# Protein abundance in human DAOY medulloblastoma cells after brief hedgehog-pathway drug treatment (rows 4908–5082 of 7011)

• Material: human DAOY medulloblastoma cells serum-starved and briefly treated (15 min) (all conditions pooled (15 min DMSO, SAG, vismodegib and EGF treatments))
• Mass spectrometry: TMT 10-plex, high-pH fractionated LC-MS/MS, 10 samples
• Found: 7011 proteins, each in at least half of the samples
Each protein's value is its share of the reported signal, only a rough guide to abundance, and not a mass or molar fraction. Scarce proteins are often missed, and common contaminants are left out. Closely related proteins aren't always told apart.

{"gene name": "TAGLN3", "description": "Transgelin-3", "amount (ppm)": 28}
{"gene name": "SLC25A51", "description": "Mitochondrial nicotinamide adenine dinucleotide transporter SLC25A51", "amount (ppm)": 28}
{"gene name": "VPS37A", "description": "Vacuolar protein sorting-associated protein 37A", "amount (ppm)": 27}
{"gene name": "FAAP100", "description": "Fanconi anemia core complex-associated protein 100", "amount (ppm)": 27}
{"gene name": "PFKFB2", "description": "6-phosphofructo-2-kinase/fructose-2,6-bisphosphatase 2", "amount (ppm)": 27}
{"gene name": "DAB2IP", "description": "Disabled homolog 2-interacting protein", "amount (ppm)": 27}
{"gene name": "SZT2", "description": "KICSTOR complex protein SZT2", "amount (ppm)": 27}
{"gene name": "TTC3", "description": "E3 ubiquitin-protein ligase TTC3", "amount (ppm)": 27}
{"gene name": "JTB", "description": "Protein JTB", "amount (ppm)": 27}
{"gene name": "EFNB3", "description": "Ephrin-B3", "amount (ppm)": 27}
{"gene name": "UHRF2", "description": "E3 ubiquitin-protein ligase UHRF2", "amount (ppm)": 27}
{"gene name": "DHRS1", "description": "Dehydrogenase/reductase SDR family member 1", "amount (ppm)": 27}
{"gene name": "ARID4B", "description": "AT-rich interactive domain-containing protein 4B", "amount (ppm)": 27}
{"gene name": "DENND4C", "description": "DENN domain-containing protein 4C", "amount (ppm)": 27}
{"gene name": "TRMT13", "description": "tRNA:m(4)X modification enzyme TRM13 homolog", "amount (ppm)": 27}
{"gene name": "MARF1", "description": "Meiosis regulator and mRNA stability factor 1", "amount (ppm)": 27}
{"gene name": "ELP5", "description": "Elongator complex protein 5", "amount (ppm)": 27}
{"gene name": "MARCHF5", "description": "E3 ubiquitin-protein ligase MARCHF5", "amount (ppm)": 27}
{"gene name": "TCP11L2", "description": "T-complex protein 11-like protein 2", "amount (ppm)": 27}
{"gene name": "GRK2", "description": "Beta-adrenergic receptor kinase 1", "amount (ppm)": 27}
{"gene name": "NCOA1", "description": "Nuclear receptor coactivator 1", "amount (ppm)": 27}
{"gene name": "C9orf72", "description": "Guanine nucleotide exchange factor C9orf72", "amount (ppm)": 27}
{"gene name": "MOXD1", "description": "DBH-like monooxygenase protein 1", "amount (ppm)": 27}
{"gene name": "CIAO3", "description": "Cytosolic iron-sulfur assembly component 3", "amount (ppm)": 27}
{"gene name": "ATAD2", "description": "ATPase family AAA domain-containing protein 2", "amount (ppm)": 27}
{"gene name": "UBE2E3", "description": "Ubiquitin-conjugating enzyme E2 E3", "amount (ppm)": 27}
{"gene name": "PGP", "description": "Glycerol-3-phosphate phosphatase", "amount (ppm)": 27}
{"gene name": "AGFG2", "description": "Arf-GAP domain and FG repeat-containing protein 2", "amount (ppm)": 27}
{"gene name": "PRKACA", "description": "cAMP-dependent protein kinase catalytic subunit alpha", "amount (ppm)": 27}
{"gene name": "KAZN", "description": "Kazrin", "amount (ppm)": 27}
{"gene name": "VPS54", "description": "Vacuolar protein sorting-associated protein 54", "amount (ppm)": 27}
{"gene name": "ZSCAN21", "description": "Zinc finger and SCAN domain-containing protein 21", "amount (ppm)": 27}
{"gene name": "TONSL", "description": "Tonsoku-like protein", "amount (ppm)": 27}
{"gene name": "PARG", "description": "Poly(ADP-ribose) glycohydrolase", "amount (ppm)": 27}
{"gene name": "ISG20L2", "description": "Interferon-stimulated 20 kDa exonuclease-like 2", "amount (ppm)": 27}
{"gene name": "LRCH3", "description": "DISP complex protein LRCH3", "amount (ppm)": 27}
{"gene name": "PEX11B", "description": "Peroxisomal membrane protein 11B", "amount (ppm)": 27}
{"gene name": "KNSTRN", "description": "Small kinetochore-associated protein", "amount (ppm)": 27}
{"gene name": "MED28", "description": "Mediator of RNA polymerase II transcription subunit 28", "amount (ppm)": 27}
{"gene name": "MGST1", "description": "Microsomal glutathione S-transferase 1", "amount (ppm)": 27}
{"gene name": "RNF31", "description": "E3 ubiquitin-protein ligase RNF31", "amount (ppm)": 27}
{"gene name": "ANKRD13A", "description": "Ankyrin repeat domain-containing protein 13A", "amount (ppm)": 27}
{"gene name": "TAF4", "description": "Transcription initiation factor TFIID subunit 4", "amount (ppm)": 27}
{"gene name": "ATP6AP2", "description": "Renin receptor", "amount (ppm)": 27}
{"gene name": "BOD1", "description": "Biorientation of chromosomes in cell division protein 1", "amount (ppm)": 27}
{"gene name": "GPC6", "description": "Glypican-6", "amount (ppm)": 27}
{"gene name": "LPXN", "description": "Leupaxin", "amount (ppm)": 27}
{"gene name": "ACBD5", "description": "Acyl-CoA-binding domain-containing protein 5", "amount (ppm)": 27}
{"gene name": "IFT20", "description": "Intraflagellar transport protein 20 homolog", "amount (ppm)": 27}
{"gene name": "IGSF8", "description": "Immunoglobulin superfamily member 8", "amount (ppm)": 27}
{"gene name": "WASHC2A", "description": "WASH complex subunit 2A", "amount (ppm)": 27}
{"gene name": "NOA1", "description": "Nitric oxide-associated protein 1", "amount (ppm)": 27}
{"gene name": "ZKSCAN8", "description": "Zinc finger protein with KRAB and SCAN domains 8", "amount (ppm)": 27}
{"gene name": "ENTPD5", "description": "Nucleoside diphosphate phosphatase ENTPD5", "amount (ppm)": 27}
{"gene name": "CEP350", "description": "Centrosome-associated protein 350", "amount (ppm)": 27}
{"gene name": "PTOV1", "description": "Prostate tumor-overexpressed gene 1 protein", "amount (ppm)": 27}
{"gene name": "DYNC2LI1", "description": "Cytoplasmic dynein 2 light intermediate chain 1", "amount (ppm)": 27}
{"gene name": "ITPRID2", "description": "Protein ITPRID2", "amount (ppm)": 27}
{"gene name": "NDUFB11", "description": "NADH dehydrogenase [ubiquinone] 1 beta subcomplex subunit 11, mitochondrial", "amount (ppm)": 27}
{"gene name": "PDE7A", "description": "High affinity 3',5'-cyclic-AMP phosphodiesterase 7A", "amount (ppm)": 27}
{"gene name": "METTL2B", "description": "tRNA N(3)-cytidine methyltransferase METTL2B", "amount (ppm)": 27}
{"gene name": "TOPBP1", "description": "DNA topoisomerase 2-binding protein 1", "amount (ppm)": 27}
{"gene name": "KATNB1", "description": "Katanin p80 WD40 repeat-containing subunit B1", "amount (ppm)": 27}
{"gene name": "CHM", "description": "Rab proteins geranylgeranyltransferase component A 1", "amount (ppm)": 27}
{"gene name": "SYTL1", "description": "Synaptotagmin-like protein 1", "amount (ppm)": 27}
{"gene name": "SEMA3E", "description": "Semaphorin-3E", "amount (ppm)": 27}
{"gene name": "UNC119", "description": "Protein unc-119 homolog A", "amount (ppm)": 27}
{"gene name": "LIAS", "description": "Lipoyl synthase, mitochondrial", "amount (ppm)": 27}
{"gene name": "INTS14", "description": "Integrator complex subunit 14", "amount (ppm)": 27}
{"gene name": "SDF2L1", "description": "Stromal cell-derived factor 2-like protein 1", "amount (ppm)": 27}
{"gene name": "POLR2I", "description": "DNA-directed RNA polymerase II subunit RPB9", "amount (ppm)": 27}
{"gene name": "CBX6", "description": "Chromobox protein homolog 6", "amount (ppm)": 27}
{"gene name": "MRFAP1", "description": "MORF4 family-associated protein 1", "amount (ppm)": 27}
{"gene name": "PHRF1", "description": "PHD and RING finger domain-containing protein 1", "amount (ppm)": 27}
{"gene name": "DUS2", "description": "tRNA-dihydrouridine(20) synthase [NAD(P)+]-like", "amount (ppm)": 27}
{"gene name": "TIMM10", "description": "Mitochondrial import inner membrane translocase subunit Tim10", "amount (ppm)": 27}
{"gene name": "ERICH5", "description": "Glutamate-rich protein 5", "amount (ppm)": 27}
{"gene name": "NTMT1", "description": "N-terminal Xaa-Pro-Lys N-methyltransferase 1", "amount (ppm)": 27}
{"gene name": "TFCP2", "description": "Alpha-globin transcription factor CP2", "amount (ppm)": 27}
{"gene name": "DROSHA", "description": "Ribonuclease 3", "amount (ppm)": 27}
{"gene name": "STARD7", "description": "StAR-related lipid transfer protein 7, mitochondrial", "amount (ppm)": 26}
{"gene name": "TRIM24", "description": "Transcription intermediary factor 1-alpha", "amount (ppm)": 26}
{"gene name": "SETD2", "description": "Histone-lysine N-methyltransferase SETD2", "amount (ppm)": 26}
{"gene name": "CHD7", "description": "Chromodomain-helicase-DNA-binding protein 7", "amount (ppm)": 26}
{"gene name": "SARM1", "description": "NAD(+) hydrolase SARM1", "amount (ppm)": 26}
{"gene name": "CASP6", "description": "Caspase-6", "amount (ppm)": 26}
{"gene name": "SMAP2", "description": "Stromal membrane-associated protein 2", "amount (ppm)": 26}
{"gene name": "E2F4", "description": "Transcription factor E2F4", "amount (ppm)": 26}
{"gene name": "SAP30L", "description": "Histone deacetylase complex subunit SAP30L", "amount (ppm)": 26}
{"gene name": "HAX1", "description": "HCLS1-associated protein X-1", "amount (ppm)": 26}
{"gene name": "Mgu", "description": "Uroporphyrinogen-III synthase", "amount (ppm)": 26}
{"gene name": "CWF19L2", "description": "CWF19-like protein 2", "amount (ppm)": 26}
{"gene name": "PHLDA1", "description": "Pleckstrin homology-like domain family A member 1", "amount (ppm)": 26}
{"gene name": "POLE4", "description": "DNA polymerase epsilon subunit 4", "amount (ppm)": 26}
{"gene name": "NCKIPSD", "description": "NCK-interacting protein with SH3 domain", "amount (ppm)": 26}
{"gene name": "OVCA2", "description": "Esterase OVCA2", "amount (ppm)": 26}
{"gene name": "NME3", "description": "Nucleoside diphosphate kinase 3", "amount (ppm)": 26}
{"gene name": "FN3K", "description": "Fructosamine-3-kinase", "amount (ppm)": 26}
{"gene name": "TSC22D4", "description": "TSC22 domain family protein 4", "amount (ppm)": 26}
{"gene name": "CCDC82", "description": "Coiled-coil domain-containing protein 82", "amount (ppm)": 26}
{"gene name": "ZBTB11", "description": "Zinc finger and BTB domain-containing protein 11", "amount (ppm)": 26}
{"gene name": "ALG6", "description": "Dolichyl pyrophosphate Man9GlcNAc2 alpha-1,3-glucosyltransferase", "amount (ppm)": 26}
{"gene name": "COQ4", "description": "Ubiquinone biosynthesis protein COQ4 homolog, mitochondrial", "amount (ppm)": 26}
{"gene name": "AMACR", "description": "Alpha-methylacyl-CoA racemase", "amount (ppm)": 26}
{"gene name": "FIZ1", "description": "Flt3-interacting zinc finger protein 1", "amount (ppm)": 26}
{"gene name": "KIAA1191", "description": "Putative monooxygenase p33MONOX", "amount (ppm)": 26}
{"gene name": "EPHB4", "description": "Ephrin type-B receptor 4", "amount (ppm)": 26}
{"gene name": "ANAPC2", "description": "Anaphase-promoting complex subunit 2", "amount (ppm)": 26}
{"gene name": "LOXL2", "description": "Lysyl oxidase homolog 2", "amount (ppm)": 26}
{"gene name": "MRPL40", "description": "Large ribosomal subunit protein mL40", "amount (ppm)": 26}
{"gene name": "SLC4A2", "description": "Anion exchange protein 2", "amount (ppm)": 26}
{"gene name": "HECW1", "description": "E3 ubiquitin-protein ligase HECW1", "amount (ppm)": 26}
{"gene name": "ZSCAN18", "description": "Zinc finger and SCAN domain-containing protein 18", "amount (ppm)": 26}
{"gene name": "TIPIN", "description": "TIMELESS-interacting protein", "amount (ppm)": 26}
{"gene name": "DAP", "description": "Death-associated protein 1", "amount (ppm)": 26}
{"gene name": "EIF3M", "description": "Eukaryotic translation initiation factor 3 subunit M", "amount (ppm)": 26}
{"gene name": "C8orf33", "description": "UPF0488 protein C8orf33", "amount (ppm)": 26}
{"gene name": "ITPKB", "description": "Inositol-trisphosphate 3-kinase B", "amount (ppm)": 26}
{"gene name": "SETD7", "description": "Histone-lysine N-methyltransferase SETD7", "amount (ppm)": 26}
{"gene name": "FTH1", "description": "Ferritin heavy chain", "amount (ppm)": 26}
{"gene name": "CABIN1", "description": "Calcineurin-binding protein cabin-1", "amount (ppm)": 26}
{"gene name": "ITPRIP", "description": "Inositol 1,4,5-trisphosphate receptor-interacting protein", "amount (ppm)": 26}
{"gene name": "PANK2", "description": "Pantothenate kinase 2, mitochondrial", "amount (ppm)": 26}
{"gene name": "PVR", "description": "Poliovirus receptor", "amount (ppm)": 26}
{"gene name": "HAUS1", "description": "HAUS augmin-like complex subunit 1", "amount (ppm)": 26}
{"gene name": "ZNF384", "description": "Zinc finger protein 384", "amount (ppm)": 26}
{"gene name": "TRPT1", "description": "tRNA 2'-phosphotransferase 1", "amount (ppm)": 26}
{"gene name": "UNG", "description": "Uracil-DNA glycosylase", "amount (ppm)": 26}
{"gene name": "XPR1", "description": "Solute carrier family 53 member 1", "amount (ppm)": 26}
{"gene name": "POLE", "description": "DNA polymerase epsilon catalytic subunit A", "amount (ppm)": 26}
{"gene name": "TBC1D24", "description": "TBC1 domain family member 24", "amount (ppm)": 26}
{"gene name": "ZNRD2", "description": "Protein ZNRD2", "amount (ppm)": 26}
{"gene name": "MRPS25", "description": "Small ribosomal subunit protein mS25", "amount (ppm)": 26}
{"gene name": "GCSH", "description": "Glycine cleavage system H protein, mitochondrial", "amount (ppm)": 26}
{"gene name": "CNOT9", "description": "CCR4-NOT transcription complex subunit 9", "amount (ppm)": 26}
{"gene name": "ECSIT", "description": "Evolutionarily conserved signaling intermediate in Toll pathway, mitochondrial", "amount (ppm)": 26}
{"gene name": "ING1", "description": "Inhibitor of growth protein 1", "amount (ppm)": 26}
{"gene name": "PPP3CB", "description": "Serine/threonine-protein phosphatase 2B catalytic subunit beta isoform", "amount (ppm)": 26}
{"gene name": "RAB5B", "description": "Ras-related protein Rab-5B", "amount (ppm)": 26}
{"gene name": "TLX3", "description": "T-cell leukemia homeobox protein 3", "amount (ppm)": 26}
{"gene name": "ATP7A", "description": "Copper-transporting ATPase 1", "amount (ppm)": 26}
{"gene name": "XXYLT1", "description": "Xyloside xylosyltransferase 1", "amount (ppm)": 26}
{"gene name": "MPI", "description": "Mannose-6-phosphate isomerase", "amount (ppm)": 26}
{"gene name": "NSMAF", "description": "Protein FAN", "amount (ppm)": 26}
{"gene name": "SCAPER", "description": "S phase cyclin A-associated protein in the endoplasmic reticulum", "amount (ppm)": 26}
{"gene name": "RAPH1", "description": "Ras-associated and pleckstrin homology domains-containing protein 1", "amount (ppm)": 26}
{"gene name": "TNPO2", "description": "Transportin-2", "amount (ppm)": 26}
{"gene name": "ABI2", "description": "Abl interactor 2", "amount (ppm)": 26}
{"gene name": "ERCC6L", "description": "DNA excision repair protein ERCC-6-like", "amount (ppm)": 26}
{"gene name": "KDM5C", "description": "Lysine-specific demethylase 5C", "amount (ppm)": 26}
{"gene name": "POLR2G", "description": "DNA-directed RNA polymerase II subunit RPB7", "amount (ppm)": 26}
{"gene name": "FBXO28", "description": "F-box only protein 28", "amount (ppm)": 26}
{"gene name": "QSER1", "description": "Glutamine and serine-rich protein 1", "amount (ppm)": 26}
{"gene name": "UBL7", "description": "Ubiquitin-like protein 7", "amount (ppm)": 26}
{"gene name": "ECI1", "description": "Enoyl-CoA delta isomerase 1, mitochondrial", "amount (ppm)": 26}
{"gene name": "PIAS1", "description": "E3 SUMO-protein ligase PIAS1", "amount (ppm)": 26}
{"gene name": "DUS1L", "description": "tRNA-dihydrouridine(16/17) synthase [NAD(P)(+)]-like", "amount (ppm)": 26}
{"gene name": "AGPAT5", "description": "1-acyl-sn-glycerol-3-phosphate acyltransferase epsilon", "amount (ppm)": 25}
{"gene name": "TDP1", "description": "Tyrosyl-DNA phosphodiesterase 1", "amount (ppm)": 25}
{"gene name": "MRS2", "description": "Magnesium transporter MRS2 homolog, mitochondrial", "amount (ppm)": 25}
{"gene name": "CCDC186", "description": "Coiled-coil domain-containing protein 186", "amount (ppm)": 25}
{"gene name": "TRIM65", "description": "E3 ubiquitin-protein ligase TRIM65", "amount (ppm)": 25}
{"gene name": "TSTD2", "description": "Thiosulfate sulfurtransferase/rhodanese-like domain-containing protein 2", "amount (ppm)": 25}
{"gene name": "KDM3A", "description": "Lysine-specific demethylase 3A", "amount (ppm)": 25}
{"gene name": "PRUNE2", "description": "Protein prune homolog 2", "amount (ppm)": 25}
{"gene name": "ZBTB21", "description": "Zinc finger and BTB domain-containing protein 21", "amount (ppm)": 25}
{"gene name": "RIC8B", "description": "Chaperone Ric-8B", "amount (ppm)": 25}
{"gene name": "ATAT1", "description": "Alpha-tubulin N-acetyltransferase 1", "amount (ppm)": 25}
{"gene name": "SYNGR2", "description": "Synaptogyrin-2", "amount (ppm)": 25}
{"gene name": "CHST14", "description": "Carbohydrate sulfotransferase 14", "amount (ppm)": 25}
{"gene name": "BAG4", "description": "BAG family molecular chaperone regulator 4", "amount (ppm)": 25}
{"gene name": "CYP2S1", "description": "Cytochrome P450 2S1", "amount (ppm)": 25}
{"gene name": "PTGR3", "description": "Prostaglandin reductase 3", "amount (ppm)": 25}
{"gene name": "TOR1A", "description": "Torsin-1A", "amount (ppm)": 25}
{"gene name": "DAAM1", "description": "Disheveled-associated activator of morphogenesis 1", "amount (ppm)": 25}